== EXD2 – Exonuclease 3'-5' domain containing 2, Sus scrofa [A0A287A1J1] ==

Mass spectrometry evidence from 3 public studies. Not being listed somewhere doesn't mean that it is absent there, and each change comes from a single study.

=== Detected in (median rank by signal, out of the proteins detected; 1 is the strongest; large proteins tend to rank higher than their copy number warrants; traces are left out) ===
- granulosa cells	#2000 of 4300 (1 study)
- pancreatic ductal organoids	#3500 of 8300 (1 study)
- pancreas	#3400 of 6900 (1 study)